Title: Nckap1 (Nck-associated protein 1) in Mus musculus (entries 1 to 168 of 336)

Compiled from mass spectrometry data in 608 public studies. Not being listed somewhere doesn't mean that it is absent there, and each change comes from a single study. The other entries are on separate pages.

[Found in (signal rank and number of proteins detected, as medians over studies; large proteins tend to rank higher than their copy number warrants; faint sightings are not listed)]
* cortical astrocytes — no. 140 of 6500 (1 study)
* prefrontal cortex — no. 140 of 5600 (4 studies, 83 to 230)
* cultured hippocampal neurons — no. 150 of 4400 (1 study)
* medial prefrontal cortex — no. 140 of 2400 (1 study)
* B16 cells — no. 220 of 5600 (1 study)
* glomerular endothelial cells — no. 220 of 4000 (1 study)
* B16-F10 cells — no. 310 of 7400 (1 study)
* hippocampal slice culture — no. 160 of 1800 (1 study)
* glomeruli — no. 370 of 9700 (1 study)
* hippocampal CA pyramidal cell layer — no. 250 of 3800 (1 study)
* NSC-34 cells — no. 330 of 6300 (1 study)
* cortico-hippocampal neurons — no. 270 of 3800 (1 study)
* thalamus — no. 320 of 5200 (2 studies, 170 to 460)
* embryo head — no. 390 of 7400 (1 study)
* liver sinusoidal endothelial cells — no. 380 of 6500 (1 study)
* dentate gyrus granule cell layer — no. 290 of 3700 (1 study)
* cerebral cortex — no. 330 of 4400 (16 studies, middle half 170 to 480)
* hippocampus — no. 330 of 4100 (47 studies, middle half 200 to 490)
* lens fiber cells — no. 250 of 2300 (1 study)
* brain — no. 340 of 4400 (45 studies, middle half 180 to 550)
* mixed forebrain culture — no. 310 of 3300 (1 study)
* liver endothelial cells — no. 350 of 4100 (1 study)
* striatum — no. 390 of 4700 (11 studies, middle half 270 to 510)
* corpus callosum — no. 410 of 5100 (2 studies, 220 to 610)
* cortical neurons — no. 410 of 4900 (9 studies, middle half 340 to 740)
* ventral tegmental area — no. 340 of 3200 (1 study)
* mesangial cells — no. 370 of 3500 (1 study)
* dentate gyrus — no. 390 of 3800 (2 studies, 110 to 680)
* cortical neurons (Mus musculus with West Nile virus) — no. 460 of 4800 (1 study)
* hippocampal neurons — no. 580 of 7300 (2 studies, 500 to 660)
* mammary xenograft tumor (Homo sapiens with Mus musculus) — no. 630 of 8100 (1 study)
* primary neurons — no. 670 of 9200 (1 study)
* lung fibroblasts — no. 600 of 7100 (1 study)
* kidney glomerulus — no. 690 of 8800 (1 study)
* cerebral microvessels — no. 360 of 2300 (1 study)
* gastric epithelial cells — no. 490 of 4400 (1 study)
* LLC cells — no. 580 of 5500 (1 study)
* forebrain — no. 540 of 4700 (2 studies, 400 to 690)
* MH22a cells — no. 650 of 6300 (1 study)
* spinal cord neural stem cells — no. 610 of 5400 (1 study)
* midbrain — no. 620 of 5100 (1 study)
* frontal cortex — no. 640 of 5400 (2 studies, 290 to 1000)
* lens — no. 490 of 3100 (2 studies, 280 to 700)
* ML-1 cells — no. 750 of 7000 (1 study)
* podocytes — no. 680 of 5500 (2 studies, 580 to 770)
* pericytes — no. 690 of 5000 (1 study)
* microglia — no. 740 of 5500 (4 studies, 640 to 2100)
* cortex — no. 580 of 3400 (4 studies, 260 to 880)
* nucleus accumbens — no. 410 of 1700 (4 studies, 350 to 500)
* olfactory bulb — no. 620 of 3600 (3 studies, 400 to 690)
* neural retina — no. 820 of 6200 (2 studies, 680 to 960)
* hypothalamus — no. 650 of 3900 (9 studies, middle half 590 to 820)
* distal colon — no. 830 of 6000 (1 study)
* lung tumor — no. 800 of 5500 (1 study)
* caudate putamen — no. 410 of 1500 (1 study)
* skin fibroblasts — no. 800 of 5400 (1 study)
* motor cortex — no. 500 of 2100 (1 study)
* thoracic aorta — no. 1000 of 7900 (1 study)
* morula — no. 740 of 4300 (2 studies, 530 to 940)
* forebrain excitatory neurons — no. 770 of 4700 (1 study)
* ileum — no. 880 of 6100 (1 study)
* fibroblasts — no. 910 of 6400 (2 studies, 650 to 1200)
* colon epithelial cells — no. 810 of 4700 (5 studies, 440 to 1300)
* KP-1 cells — no. 720 of 3600 (1 study)
* cortical cultures (Mus musculus with Human alphaherpesvirus 1) — no. 770 of 4100 (1 study)
* bEnd.3 cells — no. 880 of 5300 (2 studies, 690 to 1100)
* tenocytes — no. 970 of 6200 (1 study)
* somites — no. 1100 of 7500 (1 study)
* proximal colon — no. 960 of 5900 (1 study)
* KPK cells — no. 770 of 3700 (1 study)
* late 2-cell embryo — no. 920 of 5200 (2 studies, 890 to 960)
* anterior presomitic mesoderm — no. 1100 of 7500 (1 study)
* late 1-cell embryo — no. 950 of 5200 (2 studies, 850 to 1000)
* posterior presomitic mesoderm — no. 1100 of 7400 (1 study)
* paw skin — no. 1100 of 6900 (2 studies, 650 to 1600)
* circle of Willis — no. 850 of 4000 (1 study)
* cerebellum — no. 810 of 3500 (12 studies, middle half 600 to 900)
* C2C12 cells — no. 1100 of 6100 (2 studies, 970 to 1200)
* lung — no. 1000 of 5700 (19 studies, middle half 850 to 1400)
* CLU177 cells — no. 880 of 4100 (1 study)
* dorsal root ganglion — no. 1200 of 7900 (3 studies, 400 to 1700)
* spinal cord stem cell cultures — no. 970 of 4900 (1 study)
* colon epithelium (Mus musculus with Citrobacter rodentium) — no. 1100 of 6300 (1 study)
* brainstem — no. 980 of 5000 (2 studies, 840 to 1100)
* cortical cultures — no. 920 of 4200 (1 study)
* glomerulus — no. 920 of 4200 (5 studies, 600 to 2000)
* cancer-associated fibroblasts — no. 1100 of 5500 (1 study)
* medial forebrain bundle — no. 560 of 1500 (1 study)
* mini-oocytes — no. 1100 of 6000 (1 study)
* iKras PDAC cells — no. 1100 of 5100 (1 study)
* aorta — no. 940 of 4000 (4 studies, 570 to 1300)
* ventral mesencephalon — no. 590 of 1500 (1 study)
* NIH-3T3 cells — no. 1100 of 4900 (7 studies, 860 to 3600)
* heart left ventricle — no. 1100 of 5100 (2 studies, 970 to 1200)
* MII oocytes — no. 1100 of 5200 (3 studies, 990 to 1300)
* subcutaneous adipose tissue — no. 1500 of 8700 (1 study)
* retina — no. 1100 of 4500 (11 studies, middle half 900 to 1400)
* cornea — no. 570 of 1100 (1 study)
* brain endothelial cells — no. 1100 of 4300 (5 studies, 420 to 1500)
* diaphragm — no. 1300 of 6100 (1 study)
* visceral adipose tissue — no. 1600 of 8700 (1 study)
* cardiac endothelial cells — no. 810 of 2100 (1 study)
* embryonic cerebral cortex — no. 1400 of 6200 (2 studies, 1100 to 1700)
* blastocyst — no. 1300 of 5100 (2 studies, 730 to 1800)
* submandibular gland — no. 1100 of 3900 (1 study)
* cardiac outflow tract — no. 1400 of 6200 (1 study)
* 4-cell embryo — no. 1100 of 3600 (2 studies, 890 to 1300)
* pancreas — no. 1500 of 7000 (3 studies, 540 to 2100)
* 8-cell embryo — no. 1200 of 3900 (2 studies, 780 to 1500)
* MEF cells — no. 1300 of 5100 (1 study)
* neural stem cells — no. 1200 of 4000 (3 studies, 940 to 1300)
* colon — no. 1200 of 3900 (9 studies, middle half 1100 to 1300)
* Hepa 1-6 cells — no. 1700 of 7800 (1 study)
* ovary — no. 1600 of 6900 (2 studies, 960 to 2200)
* LM3 cells — no. 1500 of 5800 (1 study)
* full-grown oocytes — no. 1100 of 3200 (2 studies)
* embryonic fibroblasts — no. 1400 of 5300 (24 studies, middle half 860 to 1900)
* head — no. 1500 of 5800 (1 study)
* peripheral nerve — no. 1100 of 2900 (1 study)
* colon (Mus musculus with Citrobacter rodentium) — no. 1400 of 4700 (1 study)
* kidney tubules — no. 1600 of 6100 (2 studies, 1500 to 1600)
* neuroblastoma tumor — no. 1800 of 8200 (2 studies, 1300 to 2300)
* reprogrammed hepatocytes — no. 1200 of 3800 (1 study)
* stomach — no. 1800 of 7700 (3 studies, 1700 to 2100)
* spinal cord — no. 1200 of 3300 (5 studies, 620 to 1700)
* intestinal epithelial cells — no. 1800 of 7300 (1 study)
* neocortex — no. 1500 of 5100 (1 study)
* N9 microglia — no. 1600 of 6300 (1 study)
* retinal progenitor cells — no. 1400 of 4700 (1 study)
* hippocampal graft (Homo sapiens with Mus musculus) — no. 1800 of 7600 (1 study)
* muscle stem cells — no. 1600 of 5900 (2 studies, 1300 to 1900)
* neural progenitor cells — no. 1400 of 4600 (2 studies, 840 to 2000)
* skin — no. 1600 of 5500 (2 studies, 1400 to 1700)
* middle cerebral artery — no. 700 of 1100 (1 study)
* large intestine — no. 1800 of 7300 (1 study)
* nucleus pulposus — no. 1400 of 4300 (1 study)
* kidney — no. 1500 of 5100 (23 studies, middle half 1100 to 1800)
* lung adenocarcinoma cells — no. 1600 of 5500 (1 study)
* tail tendon — no. 1100 of 2300 (1 study)
* gastruloids — no. 1600 of 5000 (1 study)
* gonadal white adipocytes — no. 1900 of 7600 (1 study)
* hepatoma cells — no. 2000 of 8600 (1 study)
* sublingual gland — no. 1400 of 3900 (1 study)
* lymph node fibroblastic reticular cells — no. 1200 of 2800 (1 study)
* calvarial osteoblasts — no. 1600 of 4800 (1 study)
* tendon — no. 1200 of 3000 (2 studies, 870 to 1600)
* mIMCD-3 cells — no. 1600 of 5100 (2 studies, 1500 to 1700)
* CGR8 cells — no. 1800 of 6000 (1 study)
* intestinal organoids — no. 1700 of 5300 (2 studies, 1700 to 1800)
* brown adipose tissue — no. 1600 of 4600 (9 studies, middle half 1300 to 2100)
* sciatic nerve — no. 1600 of 4500 (5 studies, 470 to 2000)
* inhibitory forebrain neurons — no. 1500 of 3800 (1 study)
* Neuro-2a cells — no. 2100 of 7200 (2 studies, 1400 to 2800)
* forepaw — no. 1400 of 3500 (1 study)
* type II pneumocytes — no. 990 of 1600 (1 study)
* small intestine — no. 1900 of 6000 (2 studies)
* cortical thymic epithelial cells — no. 1400 of 2900 (1 study)
* pulmonary artery smooth muscle cells — no. 1200 of 2200 (1 study)
* back skin — no. 1500 of 3600 (1 study)
* superior mesenteric artery — no. 1300 of 2400 (1 study)
* thymus — no. 2300 of 7900 (2 studies, 2200 to 2300)
* spermatocytes — no. 2100 of 7000 (1 study)
* Paneth cells — no. 1700 of 4600 (1 study)
* embryonic stem cells — no. 1800 of 5000 (24 studies, middle half 1400 to 2600)
* hepatocytes — no. 2200 of 7100 (2 studies, 1200 to 3200)
* adipose tissue — no. 2100 of 6500 (1 study)
* small intestine epithelium — no. 1700 of 4200 (2 studies, 1400 to 2000)
* mammary tumor cells — no. 1400 of 2700 (1 study)